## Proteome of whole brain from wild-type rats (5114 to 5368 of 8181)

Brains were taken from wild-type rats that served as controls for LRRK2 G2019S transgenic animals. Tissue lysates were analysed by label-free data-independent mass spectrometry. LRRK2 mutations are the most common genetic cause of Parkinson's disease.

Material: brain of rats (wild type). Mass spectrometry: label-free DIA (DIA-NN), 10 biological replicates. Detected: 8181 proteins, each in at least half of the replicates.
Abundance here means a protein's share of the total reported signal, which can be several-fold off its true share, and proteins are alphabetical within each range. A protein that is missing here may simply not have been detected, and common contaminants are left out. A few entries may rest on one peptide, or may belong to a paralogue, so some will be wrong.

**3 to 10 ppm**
Gene,Protein id,Protein name
Aacs,Q9JMI1,Acetoacetyl-CoA synthetase
Aass,A2VCW9,"Alpha-aminoadipic semialdehyde synthase, mitochondrial"
Abcb11,O70127,Bile salt export pump
Acot8,Q8VHK0,Acyl-coenzyme A thioesterase 8
Akr1c9,P23457,3-alpha-hydroxysteroid dehydrogenase
Alg11,D3ZCQ2,"GDP-Man:Man(3)GlcNAc(2)-PP-Dol alpha-1,2-mannosyltransferase"
Aoc3,O08590,Amine oxidase [copper-containing] 3
Ap3b1,A0A0G2JWD6,
Arhgap25,D3ZGL1,Rho GTPase activating protein 25
Arih2,D3ZJB8,E3 ubiquitin-protein ligase ARIH2
Asah2,Q91XT9,Neutral ceramidase
Ascc3,F1LPQ2,Activating signal cointegrator 1 complex subunit 3
Ash2l,A0A0G2JT90,ASH2 like histone lysine methyltransferase complex subunit
Atrn,Q99J86,Attractin
Atrnl1,F1M3T8,Attractin like 1
Atxn7l3b,D3ZFQ1,
Aurkaip1,Q6AY68,
B3gat3,B2GV35,Galactosylgalactosylxylosylprotein 3-beta-glucuronosyltransferase
Bmp2,P49001,Bone morphogenetic protein 2
Borcs6,Q66H43,BLOC-1-related complex subunit 6
C2h1orf52,D4A6E8,Similar to human chromosome 1 open reading frame 52
Camk2n2,Q9Z2N6,Calcium/calmodulin-dependent protein kinase II inhibitor 2
Capn1,P97571,Calpain-1 catalytic subunit
Ccnt2,A9CMA7,Cyclin T2
Cdc34,D4A453,"Cell division cycle 34, ubiqiutin conjugating enzyme"
Cdh15,Q75NI5,Cadherin-15
Cdh8,O54800,Cadherin-8
Cdk11b,D4A3G2,Cyclin-dependent kinase 11B
Cdk5r2,F1M491,Cyclin-dependent kinase 5 regulatory subunit 2
Celsr2,G3V8P3,"Cadherin, EGF LAG seven-pass G-type receptor 2"
Cers6,F1LTP8,Ceramide synthase 6
Chpt1,Q66H21,Cholinephosphotransferase 1
Chrm1,P08482,Muscarinic acetylcholine receptor M1
Cnot3,D3ZUV9,"CCR4-NOT transcription complex, subunit 3"
Cnot9,Q5PQL2,CCR4-NOT transcription complex subunit 9
Cnst,D3ZKK3,"Consortin, connexin sorting protein"
Cntn6,P97528,Contactin-6
Coa6,A0A0G2JUM8,
Cobll1,F1M124,Cordon-bleu WH2 repeat protein-like 1
Cog5,A0A0G2K9P5,Conserved oligomeric Golgi complex subunit 5
Commd5,Q9ERR2,COMM domain-containing protein 5
Cox17,Q76MV3,Cytochrome c oxidase copper chaperone
Cpeb2,A0A0G2JY45,Cytoplasmic polyadenylation element binding protein 2
Crabp2,P51673,Cellular retinoic acid-binding protein 2
Crbn,Q56AP7,Protein cereblon
Ctnnbip1,Q4KM58,Beta-catenin-interacting protein 1
Ctsz,Q9R1T3,Cathepsin Z
Cul9,A0A0G2K652,Cullin-9
D3ZEA4,D3ZEA4,
Daglb,P0C1S9,Diacylglycerol lipase-beta
Dapk1,A0A0G2K5V8,Death-associated protein kinase 1
Ddx25,Q9QY16,ATP-dependent RNA helicase DDX25
Dennd5b,M0R5A9,DENN domain containing 5B
Dgke,A0A096UWG9,Diacylglycerol kinase
Dhx57,A0A0G2JZH9,RNA helicase
Disp2,D3ZBZ6,Protein dispatched homolog 2
Dnajc30,B2RYV0,
Dnal4,Q5PPH7,Dynein light chain
Dph5,Q569A7,diphthine methyl ester synthase
Dusp23,D3ZRL3,Dual specificity protein phosphatase 23
Dut,P70583,Deoxyuridine 5'-triphosphate nucleotidohydrolase
Eif2b2,Q62818,Translation initiation factor eIF2B subunit beta
Elac2,Q8CGS5,Zinc phosphodiesterase ELAC protein 2
Emp3,Q9QYW5,Epithelial membrane protein 3
Entpd1,P97687,Ectonucleoside triphosphate diphosphohydrolase 1
Eogt,Q5NDL0,EGF domain-specific O-linked N-acetylglucosamine transferase
Evi5,D3ZJN9,Ecotropic viral integration site 5
Exosc6,D3ZW38,Exosome complex component MTR3
F1M4I1,F1M4I1,
Fam184a,F1LW90,"Family with sequence similarity 184, member A"
Fam217b,D3ZSF0,"Family with sequence similarity 217, member B"
Farp2,D3ZFK8,"FERM, ARHGEF and pleckstrin domain-containing protein 2"
Fastkd2,Q5M7V7,"FAST kinase domain-containing protein 2, mitochondrial"
Fbln1,B1WC21,Fibulin-1
Fdx1,P24483,"Adrenodoxin, mitochondrial"
Fer1l6,A0A0G2JUN6,Fer-1-like family member 6
Ferry3,D4A770,FERRY endosomal RAB5 effector complex subunit 3
Fhl2,O35115,Four and a half LIM domains protein 2
Frmd4a,A0A0G2K2R0,FERM domain containing 4A
G4,Q6MG51,Uncharacterized protein C6orf47 homolog
Galns,Q32KJ6,N-acetylgalactosamine-6-sulfatase
Gan,D3ZRI9,Gigaxonin
Ggt1,P07314,Glutathione hydrolase 1 proenzyme
Ghdc,D3ZX06,GH3 domain containing
Golga2,Q62839,Golgin subfamily A member 2
Golgb1,A0A0G2JWG6,Golgin B1
Golph3l,Q66H74,Golgi phosphoprotein 3-like
Gprin2,D3ZH78,G protein regulated inducer of neurite outgrowth 2
Grb10,P0CE43,Growth factor receptor-bound protein 10
Grin3a,Q9R1M7,"Glutamate receptor ionotropic, NMDA 3A"
Grip1,P97879,Glutamate receptor-interacting protein 1
Guf1,D3ZHF8,GTP binding elongation factor GUF1
Hba-a3,Q63910,"Hemoglobin alpha, adult chain 3"
Heatr1,D3ZL86,HEAT repeat-containing protein 1
Heatr5b,F1LST0,HEAT repeat-containing protein 5B
Hhatl,D4A9P9,Hedgehog acyltransferase-like
Iba57,D4ADG2,"Iron-sulfur cluster assembly factor IBA57, mitochondrial"
Ift140,F1LY69,Intraflagellar transport protein 140 homolog
Igf1r,P24062,Insulin-like growth factor 1 receptor
Il1rap,Q63621,Interleukin-1 receptor accessory protein
Itih5,M0RAR2,Inter-alpha-trypsin inhibitor heavy chain 5
Jak1,G3V9W2,Tyrosine-protein kinase
Jakmip3,D3ZXX4,Janus kinase and microtubule interacting protein 3
Jcad,F1M6T3,Junctional cadherin 5 associated
Jph1,D3ZQ55,Junctophilin
Kcnh1,Q63472,Voltage-gated delayed rectifier potassium channel KCNH1
Kctd21,D4ADH5,Potassium channel tetramerization domain containing 21
Kif3c,O55165,Kinesin-like protein KIF3C
Kndc1,D4A8Q2,Kinase non-catalytic C-lobe domain-containing protein 1
Larp7,Q5XI01,La-related protein 7
Leo1,Q641X2,RNA polymerase-associated protein LEO1
Lratd2,D3ZV96,LRAT domain containing 2
Lrfn1,P0C7J6,Leucine-rich repeat and fibronectin type III domain-containing protein 1
Lrp8,D3ZE75,LDL receptor related protein 8
Lrrc8b,D4A758,Leucine rich repeat containing 8 VRAC subunit B
Luc7l3,D3ZFB2,Luc7-like protein
Manbal,Q5BJY8,Mannosidase beta like
Map4k4,A0A0G2K7W4,non-specific serine/threonine protein kinase
Mapk8ip1,Q9R237,C-Jun-amino-terminal kinase-interacting protein 1
Mars2,D4A9V7,"Methionine--tRNA ligase, mitochondrial"
Mcur1,D3ZEJ2,Mitochondrial calcium uniporter regulator 1
Mdga2,P60756,MAM domain-containing glycosylphosphatidylinositol anchor protein 2
Mib1,D3ZUV2,E3 ubiquitin-protein ligase MIB1
Mindy1,Q5BJQ2,Ubiquitin carboxyl-terminal hydrolase MINDY-1
Mocs2,Q6AY59,Molybdopterin synthase catalytic subunit
Morn4,Q5BJS9,MORN repeat-containing protein 4
Mre11,Q9JIM0,Double-strand break repair protein MRE11
Mrpl41,Q5BJX1,Large ribosomal subunit protein mL41
Mta3,A0A0G2JTK6,"Metastasis associated 1 family, member 3"
Mtcl1,D4A5D4,Microtubule crosslinking factor 1
Mtm1,Q6AXQ4,Myotubularin
Mtrex,D4AE49,Exosome RNA helicase MTR4
Mycbp2,A0A1W2Q616,E3 ubiquitin-protein ligase MYCBP2
Naa38,G3V785,
Nelfa,Q5U2N1,Wolf-Hirschhorn syndrome candidate 2 (Human)
Nlgn1,Q62765,Neuroligin-1
Nqo2,Q6AY80,Ribosyldihydronicotinamide dehydrogenase [quinone]
Nrde2,D3ZDR9,"NRDE-2, necessary for RNA interference, domain containing"
Nrip3,D4A2K5,Nuclear receptor interacting protein 3
Ns5atp4,Q4KMA3,LOC361985 protein
Nudt4,Q99MY2,Diphosphoinositol polyphosphate phosphohydrolase 2
Nwd2,A0A0G2JZT1,NACHT and WD repeat domain containing 2
Orai2,B2ZDP9,Calcium release-activated calcium modulator 2 protein
Osbpl3,D3ZHZ3,Oxysterol-binding protein
Ostc,B0K025,Oligosaccharyltransferase complex subunit OSTC
Otulin,B0BMY6,ubiquitinyl hydrolase 1
P20759,P20759,Ig gamma-1 chain C region
Paf1,Q4V886,RNA polymerase II-associated factor 1 homolog
Pafah2,P83006,"Platelet-activating factor acetylhydrolase 2, cytoplasmic"
Pard3,Q9Z340,Partitioning defective 3 homolog
Pard6b,D4A2F2,Par-6 family cell polarity regulator beta
Parl,Q3B8P0,"Presenilin-associated rhomboid-like protein, mitochondrial"
Pcdhac2,Q767H7,Cadherin-related neuronal receptor c2
Pdcd4,Q9JID1,Programmed cell death protein 4
Pdlim2,Q6AYD6,PDZ and LIM domain protein 2
Phactr2,P62025,Phosphatase and actin regulator 2
Phactr3,Q6RFY2,Phosphatase and actin regulator 3
Plekha7,A0A0G2K6Z8,Pleckstrin homology domain containing A7
Plpp6,Q66H88,Polyisoprenoid diphosphate/phosphate phosphohydrolase PLPP6
Plxnd1,D4AA77,Plexin-D1
Pnck,O70150,Calcium/calmodulin-dependent protein kinase type 1B
Poldip3,A0A0G2JXM5,DNA polymerase delta interacting protein 3
Ppp1r16a,D3ZVR8,Protein phosphatase 1 regulatory inhibitor subunit 16B
Ppp1r3g,M0R4A0,
Prcc,B2RYA6,Proline rich mitotic checkpoint control factor
Prcp,D4AA31,Lysosomal Pro-X carboxypeptidase
Prkci,F1M7Y5,Protein kinase C iota type
Prlr,P05710,Prolactin receptor
Ptpn12,G3V7Q4,Tyrosine-protein phosphatase non-receptor type 12
Q5RJT0,Q5RJT0,Ashwin
Qrich1,A0A0G2JX16,Glutamine-rich 1
Rab13,P35286,Ras-related protein Rab-13
Rab17,A0A0G2JTD9,
Rabl3,D4A1C1,
Rasgrp1,Q9R1K8,RAS guanyl-releasing protein 1
RGD1566085,D3Z8P5,
Rgs10,P49806,Regulator of G-protein signaling 10
Rgs12,O08774,Regulator of G-protein signaling 12
Rgs3,P49797,Regulator of G-protein signaling 3
Rnasek,D3ZIM6,Ribonuclease K
Rpap3,Q68FQ7,RNA polymerase II-associated protein 3
Rpe,A0A0G2JW38,Ribulose-phosphate 3-epimerase
Rpp30,D3ZU51,Ribonuclease P/MRP subunit p30
Rprd1a,D4AAU4,Regulation of nuclear pre-mRNA domain-containing protein 1A
Rps29,P62275,Small ribosomal subunit protein uS14
Sap30bp,B5DFL5,SAP30 binding protein
Sart1,Q5XIW8,U4/U6.U5 tri-snRNP-associated protein 1
Scaf8,Q63623,SR-related and CTD-associated factor 8
Sergef,D3ZN16,Secretion regulating guanine nucleotide exchange factor
Serpina3l,P05544,Serine protease inhibitor A3L
Shd,B0BN15,
Shoc2,Q6AYI5,Leucine-rich repeat protein SHOC-2
Slc23a2,Q9WTW8,Solute carrier family 23 member 2
Slc25a29,Q5HZE0,Mitochondrial basic amino acids transporter
Slc25a42,P0C546,Mitochondrial coenzyme A transporter SLC25A42
Slc29a1,O54698,Equilibrative nucleoside transporter 1
Slc39a7,Q6MGB4,Zinc transporter SLC39A7
Slc4a1ap,D3ZTF1,Solute carrier family 4 member 1 adaptor protein
Smim11a,B2RYU9,
Sos2,A0A0G2JVU2,SOS Ras/Rho guanine nucleotide exchange factor 2
Spin1,Q4V8J7,Spindlin-1
Spns1,Q2YDU8,Protein spinster homolog 1
Spryd3,F1M7P8,SPRY domain containing 3
Srgap1,F1M287,SLIT-ROBO Rho GTPase-activating protein 1
Srp14,B2RYW7,Signal recognition particle 14 kDa protein
Srp9,D4A511,Signal recognition particle 9 kDa protein
Stac2,D0IN10,SH3 and cysteine-rich domain-containing protein 2
Stim2,D4A5X1,Stromal interaction molecule 2
Sts,P15589,Steryl-sulfatase
Stx3,Q08849,Syntaxin-3
Stx5,Q08851,Syntaxin-5
Sumf2,Q5BK78,Inactive C-alpha-formylglycine-generating enzyme 2
Sun2,D3ZTT7,Sad1 and UNC84 domain containing 2
Supt4h1,B5DEM7,"SPT4 homolog, DSIF elongation factor subunit"
Susd5,D3ZSC1,Sushi domain containing 5
Szrd1,Q5XIA2,SUZ RNA-binding domain-containing
Tbc1d19,B2GV89,
Tbc1d23,D4AAH9,TBC1 domain family member 23
Tbc1d5,A0A0G2K712,TBC1 domain family member 5
Thoc5,Q68FX7,THO complex subunit 5 homolog
Thumpd1,A0A0G2JZB6,THUMP domain containing 1
Tmed5,Q6AXN3,Transmembrane emp24 domain-containing protein 5
Tmem130,F1LMW0,Transmembrane protein 130
Tmem186,Q4KLZ1,Transmembrane protein 186
Tmem19,Q6P726,Transmembrane protein 19
Tmem230,Q5BJP5,Transmembrane protein 230
Tmem87a,D4A017,Transmembrane protein 87A
Tmub1,Q53AQ4,Transmembrane and ubiquitin-like domain-containing protein 1
Tnfrsf21,D3ZF92,Tumor necrosis factor receptor superfamily member 21
Trip4,A0A0G2K0P5,Thyroid hormone receptor interactor 4
Trmt10c,Q5U2R4,tRNA methyltransferase 10 homolog C
Trpm3,F1LN45,"Transient receptor potential cation channel, subfamily M, member 3"
Tspan5,Q68VK5,Tetraspanin-5
Tssc4,Q5XIB1,U5 small nuclear ribonucleoprotein TSSC4
Ttc5,Q5BK48,Tetratricopeptide repeat protein 5
Twsg1,D4A9T2,Twisted gastrulation BMP signaling modulator 1
Ubr3,D4A7F0,E3 ubiquitin-protein ligase
Ufsp1,M0RCY7,
Usp30,D3ZPG5,Ubiquitin carboxyl-terminal hydrolase 30
Usp39,B2GV41,Ubiquitin carboxyl-terminal hydrolase 39
Vps72,B1WC45,Vacuolar protein sorting-associated protein 72 homolog
Vwa5al1,D4A1U8,von Willebrand factor A domain-containing protein 5A
Wdr5,Q498M4,WD repeat-containing protein 5
Wdr6,Q5XFW6,tRNA (34-2'-O)-methyltransferase regulator WDR6
Wrnip1,Q8CG07,ATPase WRNIP1
Xkr7,Q5GH56,XK-related protein 7
Xylb,Q3MIF4,Xylulose kinase
Ybx3,Q62764,Y-box-binding protein 3
Ythdc2,D3ZIV8,
Zbtb18,Q9JKY3,Zinc finger and BTB domain-containing protein 18
Zfp706,A0A0G2K1A1,Zinc finger protein 706
Zfyve9,D3ZDC7,Zinc finger FYVE domain-containing protein
Zhx3,Q80Z36,Zinc fingers and homeoboxes protein 3
Zng1,Q99MB4,Zinc-regulated GTPase metalloprotein activator 1
Zpr1,D3ZWN1,Zinc finger protein ZPR1